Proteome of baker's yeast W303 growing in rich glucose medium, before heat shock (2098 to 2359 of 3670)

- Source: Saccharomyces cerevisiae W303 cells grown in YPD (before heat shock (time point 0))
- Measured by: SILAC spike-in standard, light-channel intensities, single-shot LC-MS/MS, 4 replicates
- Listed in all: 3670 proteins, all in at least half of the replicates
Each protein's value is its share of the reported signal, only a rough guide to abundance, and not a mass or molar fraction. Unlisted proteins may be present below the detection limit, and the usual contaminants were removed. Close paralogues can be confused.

- EMC3	13 ppm
- SLM4	13 ppm
- TOS1	13 ppm
- MRPS9	13 ppm
- CRC1	13 ppm
- PEX30	13 ppm
- YGL041W-A	13 ppm
- SAP185	13 ppm
- TAF2	13 ppm
- SOP4	13 ppm
- NMA1	13 ppm
- MSW1	13 ppm
- MAK11	13 ppm
- ELP3	13 ppm
- GRX6	13 ppm
- FPR3	13 ppm
- CDC123	13 ppm
- MRPL33	13 ppm
- HLJ1	13 ppm
- PEP1	13 ppm
- SEN34	13 ppm
- YCR087C-A	13 ppm
- PDS5	13 ppm
- ARP4	13 ppm
- MOG1	13 ppm
- SUC2	13 ppm
- RLF2	13 ppm
- OTU2	13 ppm
- WHI3	13 ppm
- GRX4	13 ppm
- GSY1	13 ppm
- PIK1	12 ppm
- THI80	12 ppm
- SCO1	12 ppm
- STF1	12 ppm
- YLR363W-A	12 ppm
- VPS54	12 ppm
- XPT1	12 ppm
- SOG2	12 ppm
- DUN1	12 ppm
- RSM28	12 ppm
- GPX2	12 ppm
- YPL245W	12 ppm
- FZO1	12 ppm
- GIT1	12 ppm
- TDA2	12 ppm
- RRP42	12 ppm
- SRY1	12 ppm
- APM3	12 ppm
- MKK2	12 ppm
- CDC73	12 ppm
- OSH3	12 ppm
- SGV1	12 ppm
- NMD4	12 ppm
- PDC2	12 ppm
- SHQ1	12 ppm
- HGH1	12 ppm
- VFA1	12 ppm
- CCC1	12 ppm
- CBK1	12 ppm
- PEX13	12 ppm
- PDR12	12 ppm
- MXR1	12 ppm
- ALG11	12 ppm
- ERG4	12 ppm
- YNL050C	12 ppm
- EPL1	12 ppm
- YOR1	12 ppm
- SOL1	12 ppm
- COA3	12 ppm
- KIN2	12 ppm
- PLB1	12 ppm
- YKR018C	12 ppm
- MOB1	12 ppm
- HSP150	11 ppm
- CWC15	11 ppm
- NAM8	11 ppm
- RBS1	11 ppm
- LOC1	11 ppm
- LTE1	11 ppm
- MTF1	11 ppm
- GYL1	11 ppm
- PHO2	11 ppm
- SET3	11 ppm
- FUS3	11 ppm
- ARG81	11 ppm
- YKL063C	11 ppm
- SEC10	11 ppm
- PDC5	11 ppm
- RPC10	11 ppm
- NPP1	11 ppm
- HIR2	11 ppm
- RRP40	11 ppm
- ISU1	11 ppm
- MRPL10	11 ppm
- MCA1	11 ppm
- LIP2	11 ppm
- RTT107	11 ppm
- AGE2	11 ppm
- SCS7	11 ppm
- UTP23	11 ppm
- RNH70	11 ppm
- IDS2	11 ppm
- STE14	11 ppm
- CDC31	11 ppm
- CRH1	11 ppm
- SRL2	11 ppm
- AIM6	11 ppm
- GEF1	11 ppm
- UBP10	11 ppm
- IXR1	11 ppm
- MAG1	11 ppm
- NIP7	11 ppm
- GEP7	11 ppm
- SAL1	11 ppm
- RPD3	11 ppm
- SYF1	11 ppm
- TY1B-BL/TY1B-MR1	11 ppm
- DIC1	11 ppm
- OTU1	11 ppm
- VPS35	11 ppm
- PPH22/PPH21	11 ppm
- INA17	11 ppm
- MIT1	11 ppm
- VPS24	11 ppm
- PUT1	11 ppm
- GRH1	11 ppm
- YCR051W	11 ppm
- PAN3	11 ppm
- MAD2	11 ppm
- YLL032C	11 ppm
- APL4	11 ppm
- SEN1	11 ppm
- HOC1	11 ppm
- NUT1	11 ppm
- MSH3	11 ppm
- SDT1	11 ppm
- PPN2	11 ppm
- MKS1	11 ppm
- TIM21	11 ppm
- PIH1	11 ppm
- YOR283W	11 ppm
- MSE1	11 ppm
- SSL1	10 ppm
- HCS1	10 ppm
- MDE1	10 ppm
- MCM6	10 ppm
- YBL029C-A	10 ppm
- LAM6	10 ppm
- COG3	10 ppm
- YMR209C	10 ppm
- SRF1	10 ppm
- SCC4	10 ppm
- RCO1	10 ppm
- IES1	10 ppm
- NCS2	10 ppm
- EDC3	10 ppm
- URH1	10 ppm
- MNT3	10 ppm
- PTC5	10 ppm
- BUG1	10 ppm
- IGO2	10 ppm
- ECM31	10 ppm
- INH1	10 ppm
- ASM4	10 ppm
- BUR2	10 ppm
- ATG44	10 ppm
- RSM19	10 ppm
- MOT1	10 ppm
- ATG8	10 ppm
- BOI1	10 ppm
- AIM23	10 ppm
- GLE1	10 ppm
- PPA2	10 ppm
- FAR11	10 ppm
- MTR2	10 ppm
- TAP42	10 ppm
- TRS31	10 ppm
- ATM1	9.9 ppm
- GFD1	9.9 ppm
- CYC3	9.9 ppm
- YGR210C	9.9 ppm
- SWI6	9.9 ppm
- GNA1	9.9 ppm
- ERJ5	9.9 ppm
- LRS4	9.8 ppm
- PPG1	9.8 ppm
- TIM9	9.8 ppm
- ANR2	9.8 ppm
- DSS1	9.8 ppm
- KAP120	9.8 ppm
- ADH4	9.8 ppm
- GID8	9.8 ppm
- LSB5	9.8 ppm
- SUA5	9.7 ppm
- MOT2	9.7 ppm
- CTP1	9.7 ppm
- MRPL16	9.7 ppm
- YNL035C	9.7 ppm
- SKY1	9.7 ppm
- DDP1	9.6 ppm
- YDR391C	9.6 ppm
- OCT1	9.6 ppm
- CGI121	9.6 ppm
- RAD52	9.6 ppm
- AKL1	9.6 ppm
- DPH1	9.6 ppm
- DPB4	9.6 ppm
- YKL069W	9.5 ppm
- MUK1	9.5 ppm
- KRE28	9.5 ppm
- SET2	9.5 ppm
- YCR090C	9.5 ppm
- NUT2	9.4 ppm
- MTO1	9.4 ppm
- BPT1	9.4 ppm
- PYC1	9.4 ppm
- ISM1	9.4 ppm
- RGI1	9.4 ppm
- SRO7	9.3 ppm
- CAF40	9.3 ppm
- YDR222W	9.3 ppm
- SKP1	9.3 ppm
- YKL071W	9.3 ppm
- NCA2	9.3 ppm
- PTI1	9.3 ppm
- PTC3	9.3 ppm
- YFH1	9.3 ppm
- TAF1	9.2 ppm
- UTR2	9.2 ppm
- IRR1	9.2 ppm
- KEL3	9.2 ppm
- YDR476C	9.2 ppm
- TFB3	9.1 ppm
- RBD2	9.1 ppm
- BAR1	9.1 ppm
- RGD3	9.1 ppm
- TOD6	9.1 ppm
- UBX5	9 ppm
- YML096W	9 ppm
- YHR127W	9 ppm
- JEM1	9 ppm
- YNL108C	8.9 ppm
- YOS9	8.9 ppm
- BEM4	8.9 ppm
- ORT1	8.9 ppm
- MRPL4	8.9 ppm
- COQ8	8.9 ppm
- LSM1	8.9 ppm
- NVJ1	8.9 ppm
- ISD11	8.9 ppm
- YHR122W	8.8 ppm
- CDC14	8.8 ppm
- MRPL50	8.8 ppm
- TRM7	8.8 ppm
- RAV2	8.8 ppm
- RPP1	8.8 ppm
- YNL301C	8.8 ppm
- HFI1	8.8 ppm
- YKL091C	8.7 ppm
- MNN10	8.7 ppm
- TPS1	8.7 ppm